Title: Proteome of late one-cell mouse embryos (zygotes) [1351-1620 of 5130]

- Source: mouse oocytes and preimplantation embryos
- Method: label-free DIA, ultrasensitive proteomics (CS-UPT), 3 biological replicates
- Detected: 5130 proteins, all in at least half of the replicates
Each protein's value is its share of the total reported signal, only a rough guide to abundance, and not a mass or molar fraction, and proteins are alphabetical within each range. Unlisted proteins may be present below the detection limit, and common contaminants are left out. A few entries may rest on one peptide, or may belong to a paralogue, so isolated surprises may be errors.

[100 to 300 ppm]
- Accsl (Probable inactive 1-aminocyclopropane-1-carboxylate synthase-like protein 2)
- Akt3 (RAC-gamma serine/threonine-protein kinase)
- Ap2s1 (AP-2 complex subunit sigma)
- Arf3/Arf1 (ADP-ribosylation factor 3)
- Arhgef7 (Rho guanine nucleotide exchange factor 7)
- Aspm (Abnormal spindle-like microcephaly-associated protein homolog)
- C2cd5 (C2 domain-containing protein 5)
- Calb1 (Calbindin)
- Camk2g (Calcium/calmodulin-dependent protein kinase type II subunit gamma)
- Cars2 (Probable cysteine--tRNA ligase, mitochondrial)
- Cenpe (Centromere-associated protein E)
- Chchd2 (Coiled-coil-helix-coiled-coil-helix domain-containing protein 2)
- Chchd6 (MICOS complex subunit Mic25)
- Ckap2 (Cytoskeleton-associated protein 2)
- Clptm1 (Putative lipid scramblase CLPTM1)
- Cyfip1 (Cytoplasmic FMR1-interacting protein 1)
- Dnajb1 (DnaJ homolog subfamily B member 1)
- Dnajb4 (DnaJ homolog subfamily B member 4)
- Dnmt3a (DNA (cytosine-5)-methyltransferase 3A)
- Eif3d (Eukaryotic translation initiation factor 3 subunit D)
- Entpd1 (Ectonucleoside triphosphate diphosphohydrolase 1)
- Etfa (Electron transfer flavoprotein subunit alpha, mitochondrial)
- Fermt2 (Fermitin family homolog 2)
- Fut11 (GDP-fucose protein O-fucosyltransferase 4)
- Gga3 (ADP-ribosylation factor-binding protein GGA3)
- Grpel1 (GrpE protein homolog 1, mitochondrial)
- Hgs (Hepatocyte growth factor-regulated tyrosine kinase substrate)
- Hmga2 (High mobility group protein HMGI-C)
- Idh3g (Isocitrate dehydrogenase [NAD] subunit gamma 1, mitochondrial)
- Kars1 (Lysine--tRNA ligase)
- Map1lc3a (Microtubule-associated protein 1 light chain 3 alpha)
- Map2k2 (Dual specificity mitogen-activated protein kinase kinase 2)
- Mapk8 (Mitogen-activated protein kinase 8)
- Naa10 (N-alpha-acetyltransferase 10)
- Ndufs2 (NADH dehydrogenase [ubiquinone] iron-sulfur protein 2, mitochondrial)
- Nedd8 (Ubiquitin-like protein NEDD8)
- Nsun2 (RNA cytosine C(5)-methyltransferase NSUN2)
- Nudt9 (ADP-ribose pyrophosphatase, mitochondrial)
- Nup133 (Nuclear pore complex protein Nup133)
- Ociad1 (OCIA domain-containing protein 1)
- Odf2 (Outer dense fiber protein 2)
- Os9 (Protein OS-9)
- Pacs1 (Phosphofurin acidic cluster sorting protein 1)
- Patj (InaD-like protein)
- Pdia5 (Protein disulfide-isomerase A5)
- Phf14 (PHD finger protein 14)
- Pip4k2c (Phosphatidylinositol 5-phosphate 4-kinase type-2 gamma)
- Pmm2 (Phosphomannomutase 2)
- Pofut1 (GDP-fucose protein O-fucosyltransferase 1)
- Ppip5k2 (Inositol hexakisphosphate and diphosphoinositol-pentakisphosphate kinase 2)
- Ppp1r12a (Protein phosphatase 1 regulatory subunit 12A)
- Ppp2r2d (Serine/threonine-protein phosphatase 2A 55 kDa regulatory subunit B delta isoform)
- Rars2 (Probable arginine--tRNA ligase, mitochondrial)
- Rdh10 (Retinol dehydrogenase 10)
- Rida (2-iminobutanoate/2-iminopropanoate deaminase)
- Rpl39 (Large ribosomal subunit protein eL39)
- Rpl9 (Large ribosomal subunit protein uL6)
- Rps15a (Small ribosomal subunit protein uS8)
- Rps6ka1 (Ribosomal protein S6 kinase alpha-1)
- Sh3gl1 (Endophilin-A2)
- Slc25a10 (Mitochondrial dicarboxylate carrier)
- Slc25a15 (Mitochondrial ornithine transporter 1)
- Slc44a2 (Choline transporter-like protein 2)
- Specc1l (Cytospin-A)
- Tm7sf3 (Transmembrane 7 superfamily member 3)
- Tm9sf3 (Transmembrane 9 superfamily member 3)
- Trappc1 (Trafficking protein particle complex subunit 1)
- Trrap (Transformation/transcription domain-associated protein)
- Tuba1c (Tubulin alpha-1C chain)
- Ufl1 (E3 UFM1-protein ligase 1)
- Vamp3 (Vesicle-associated membrane protein 3)

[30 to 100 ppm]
- Abraxas2 (BRISC complex subunit Abraxas 2)
- Acad11 (Acyl-CoA dehydrogenase family member 11)
- Acad9 (Complex I assembly factor ACAD9, mitochondrial)
- Acp6 (Lysophosphatidic acid phosphatase type 6)
- Ado (2-aminoethanethiol dioxygenase)
- Afap1l2 (Actin filament-associated protein 1-like 2)
- Ahcyl2 (Putative adenosylhomocysteinase 3)
- Aimp1 (Aminoacyl tRNA synthase complex-interacting multifunctional protein 1)
- Aimp2 (Aminoacyl tRNA synthase complex-interacting multifunctional protein 2)
- Aldh5a1 (Succinate-semialdehyde dehydrogenase, mitochondrial)
- Anapc5 (Anaphase-promoting complex subunit 5)
- Ap3b1 (AP-3 complex subunit beta-1)
- Apip (Methylthioribulose-1-phosphate dehydratase)
- Apmap (Adipocyte plasma membrane-associated protein)
- Arhgef16 (Rho guanine nucleotide exchange factor 16)
- Arl2 (ADP-ribosylation factor-like protein 2)
- Armc1 (Armadillo repeat-containing protein 1)
- Arpc2 (Actin-related protein 2/3 complex subunit 2)
- Atp6v1f (V-type proton ATPase subunit F)
- Bcap31 (B-cell receptor-associated protein 31)
- Brox (BRO1 domain-containing protein BROX)
- Btg4 (Protein BTG4)
- C3 (Complement C3)
- Camsap1 (Calmodulin-regulated spectrin-associated protein 1)
- Ccdc124 (Coiled-coil domain-containing protein 124)
- Cdc42bpb (Serine/threonine-protein kinase MRCK beta)
- Cdca5 (Sororin)
- Cecr2 (Chromatin remodeling regulator CECR2)
- Cep55 (Centrosomal protein of 55 kDa)
- Cnbp (CCHC-type zinc finger nucleic acid binding protein)
- Cndp2 (Cytosolic non-specific dipeptidase)
- Cnot11 (CCR4-NOT transcription complex subunit 11)
- Cnot2 (CCR4-NOT transcription complex subunit 2)
- Cpsf3 (Cleavage and polyadenylation specificity factor subunit 3)
- Crkl (Crk-like protein)
- Csde1 (Cold shock domain-containing protein E1)
- Csnk1a1 (Casein kinase I isoform alpha)
- Csnk2b (Casein kinase II subunit beta)
- Csrp1 (Cysteine and glycine-rich protein 1)
- Ctps2 (CTP synthase 2)
- Cutc (Copper homeostasis protein cutC homolog)
- Dcps (m7GpppX diphosphatase)
- Dctn3 (Dynactin subunit 3)
- Ddx42 (ATP-dependent RNA helicase DDX42)
- Ddx46 (Probable ATP-dependent RNA helicase DDX46)
- Depdc7 (DEP domain-containing protein 7)
- Dhrs1 (Dehydrogenase/reductase SDR family member 1)
- Dlgap5 (Disks large-associated protein 5)
- Dnajc9 (DnaJ homolog subfamily C member 9)
- Dohh (Deoxyhypusine hydroxylase)
- Dpp3 (Dipeptidyl peptidase 3)
- Dtymk (Thymidylate kinase)
- Eif2ak4 (eIF-2-alpha kinase GCN2)
- Eif3g (Eukaryotic translation initiation factor 3 subunit G)
- Eif4enif1 (Eukaryotic translation initiation factor 4E transporter)
- Eif5b (Eukaryotic translation initiation factor 5B)
- Ero1b (ERO1-like protein beta)
- Fam98a (Protein FAM98A)
- Fbp1 (Fructose-1,6-bisphosphatase 1)
- Fkbp8 (Peptidyl-prolyl cis-trans isomerase FKBP8)
- Flii (Protein flightless-1 homolog)
- Fn3krp (Ketosamine-3-kinase)
- Gak (Cyclin-G-associated kinase)
- Gja1 (Gap junction alpha-1 protein)
- Gmppb (Mannose-1-phosphate guanylyltransferase catalytic subunit beta)
- Gna11 (Guanine nucleotide-binding protein subunit alpha-11)
- Gnb4 (Guanine nucleotide-binding protein subunit beta-4)
- Gsta2 (Glutathione S-transferase A2)
- Hmces (Abasic site processing protein HMCES)
- Hnrnpd (Heterogeneous nuclear ribonucleoprotein D0)
- Hsd17b12 (Very-long-chain 3-oxoacyl-CoA reductase)
- Hspa1l (Heat shock 70 kDa protein 1-like)
- Htra1 (Serine protease HTRA1)
- Htra2 (Serine protease HTRA2, mitochondrial)
- Itga6 (Integrin alpha-6)
- Kcmf1 (E3 ubiquitin-protein ligase KCMF1)
- Kdm1b (Lysine-specific histone demethylase 1B)
- Khsrp (Far upstream element-binding protein 2)
- Kiaa2013 (Uncharacterized protein KIAA2013)
- Kif20a (Kinesin-like protein KIF20A)
- Kif2c (Kinesin-like protein KIF2C)
- Kit (Mast/stem cell growth factor receptor Kit)
- Klc2 (Kinesin light chain 2)
- Knstrn (Small kinetochore-associated protein)
- Kpna4 (Importin subunit alpha-3)
- Limk2 (LIM domain kinase 2)
- Lmna (Prelamin-A/C)
- Lsm5 (U6 snRNA-associated Sm-like protein LSm5)
- Mat1a (S-adenosylmethionine synthase isoform type-1)
- Mmgt1 (ER membrane protein complex subunit 5)
- Mms19 (MMS19 nucleotide excision repair protein homolog)
- Mtfr2 (Mitochondrial fission regulator 2)
- Mthfd2 (Bifunctional methylenetetrahydrofolate dehydrogenase/cyclohydrolase, mitochondrial)
- Mtr (Methionine synthase)
- Nceh1 (Neutral cholesterol ester hydrolase 1)
- Ndufa12 (NADH dehydrogenase [ubiquinone] 1 alpha subcomplex subunit 12)
- Ndufa2 (NADH dehydrogenase [ubiquinone] 1 alpha subcomplex subunit 2)
- Ndufa7 (NADH dehydrogenase [ubiquinone] 1 alpha subcomplex subunit 7)
- Ndufaf4 (NADH dehydrogenase [ubiquinone] 1 alpha subcomplex assembly factor 4)
- Ndufb10 (NADH dehydrogenase [ubiquinone] 1 beta subcomplex subunit 10)
- Ndufb3 (NADH dehydrogenase [ubiquinone] 1 beta subcomplex subunit 3)
- Ndufb4 (NADH dehydrogenase [ubiquinone] 1 beta subcomplex subunit 4)
- Nmral1 (NmrA-like family domain-containing protein 1)
- Nono (Non-POU domain-containing octamer-binding protein)
- Nudt14 (Uridine diphosphate glucose pyrophosphatase NUDT14)
- Nup107 (Nuclear pore complex protein Nup107)
- Pak2 (Serine/threonine-protein kinase PAK 2)
- Pard3 (Partitioning defective 3 homolog)
- Pcm1 (Pericentriolar material 1 protein)
- Pex26 (Peroxisome assembly protein 26)
- Pgk2 (Phosphoglycerate kinase 2)
- Pgrmc1 (Membrane-associated progesterone receptor component 1)
- Phf5a (PHD finger-like domain-containing protein 5A)
- Pik3c3 (Phosphatidylinositol 3-kinase catalytic subunit type 3)
- Pitpnb (Phosphatidylinositol transfer protein beta isoform)
- Plk1 (Serine/threonine-protein kinase PLK1)
- Ppid (Peptidyl-prolyl cis-trans isomerase D)
- Ppif (Peptidyl-prolyl cis-trans isomerase F, mitochondrial)
- Ppm1a (Protein phosphatase 1A)
- Ppme1 (Protein phosphatase methylesterase 1)
- Ppp5c (Serine/threonine-protein phosphatase 5)
- Ppp6c (Serine/threonine-protein phosphatase 6 catalytic subunit)
- Psme3ip1 (PSME3-interacting protein)
- Psme4 (Proteasome activator complex subunit 4)
- Ptbp1 (Polypyrimidine tract-binding protein 1)
- Ptgfrn (Prostaglandin F2 receptor negative regulator)
- Ptgis (Prostacyclin synthase)
- Ptpa (Serine/threonine-protein phosphatase 2A activator)
- Pts (6-pyruvoyl tetrahydrobiopterin synthase)
- Q3UE31 (Uncharacterized protein KIAA0930 homolog)
- Rabac1 (Prenylated Rab acceptor protein 1)
- Rac3 (Ras-related C3 botulinum toxin substrate 3)
- Rbm14 (RNA-binding protein 14)
- Reps1 (RalBP1-associated Eps domain-containing protein 1)
- Rnf141 (RING finger protein 141)
- Rock1 (Rho-associated protein kinase 1)
- Rpa3 (Replication protein A 14 kDa subunit)
- Rpe (Ribulose-phosphate 3-epimerase)
- Rpl10a (Large ribosomal subunit protein uL1)
- Rpl35 (Large ribosomal subunit protein uL29)
- Rpn2 (Dolichyl-diphosphooligosaccharide--protein glycosyltransferase subunit 2)
- Rps15 (Small ribosomal subunit protein uS19)
- Rps17 (Small ribosomal subunit protein eS17)
- Rps6ka3 (Ribosomal protein S6 kinase alpha-3)
- RTRAF (RNA transcription, translation and transport factor protein)
- Sar1a (Small COPII coat GTPase SAR1A)
- Sec62 (Translocation protein SEC62)
- Serinc5 (Serine incorporator 5)
- Slain1 (SLAIN motif-containing protein 1)
- Smc1a (Structural maintenance of chromosomes protein 1A)
- Snrpd2 (Small nuclear ribonucleoprotein Sm D2)
- Snrpd3 (Small nuclear ribonucleoprotein Sm D3)
- Snx18 (Sorting nexin-18)
- Spats2 (Spermatogenesis-associated serine-rich protein 2)
- Srp19 (Signal recognition particle 19 kDa protein)
- Srpk1 (SRSF protein kinase 1)
- Srpra (Signal recognition particle receptor subunit alpha)
- Ssh3 (Protein phosphatase Slingshot homolog 3)
- Stambp (STAM-binding protein)
- Stg (Uncharacterized protein C6orf15 homolog)
- Strip1 (Striatin-interacting protein 1)
- Stx5 (Syntaxin-5)
- Taf7 (Transcription initiation factor TFIID subunit 7)
- Tax1bp1 (Tax1-binding protein 1 homolog)
- Tbcc (Tubulin-specific chaperone C)
- Tcf20 (Transcription factor 20)
- Tcl1b1 (Protein TCL1B1)
- Tdrd3 (Tudor domain-containing protein 3)
- Tecr (Very-long-chain enoyl-CoA reductase)
- Thnsl1 (Threonine synthase-like 1)
- Timm50 (Mitochondrial import inner membrane translocase subunit TIM50)
- Tmem135 (Transmembrane protein 135)
- Tmpo (Lamina-associated polypeptide 2, isoforms beta/delta/epsilon/gamma)
- Trappc13 (Trafficking protein particle complex subunit 13)
- Tsg101 (Tumor susceptibility gene 101 protein)
- Ttc1 (Tetratricopeptide repeat protein 1)
- Ttc5 (Tetratricopeptide repeat protein 5)
- Ttk (Dual specificity protein kinase TTK)
- Twf1 (Twinfilin-1)
- Tyms (Thymidylate synthase)
- Uap1 (UDP-N-acetylhexosamine pyrophosphorylase)
- Uba3 (NEDD8-activating enzyme E1 catalytic subunit)
- Ube2o ((E3-independent) E2 ubiquitin-conjugating enzyme UBE2O)
- Ufd1 (Ubiquitin recognition factor in ER-associated degradation protein 1)
- Ugp2 (UTP--glucose-1-phosphate uridylyltransferase)
- Use1 (Vesicle transport protein USE1)
- Uvrag (UV radiation resistance-associated protein)
- Vcpip1 (Deubiquitinating protein VCPIP1)
- Vps29 (Vacuolar protein sorting-associated protein 29)
- Vps33b (Vacuolar protein sorting-associated protein 33B)
- Wasf2 (Actin-binding protein WASF2)
- Wdr48 (WD repeat-containing protein 48)
- Wdr75 (WD repeat-containing protein 75)
- Wipi2 (WD repeat domain phosphoinositide-interacting protein 2)
- Xxylt1 (Xyloside xylosyltransferase 1)
- Ybx3 (Y-box-binding protein 3)
- Zbtb8os (Protein archease)
- Zc3h3 (Zinc finger CCCH domain-containing protein 3)
- Zcchc8 (Zinc finger CCHC domain-containing protein 8)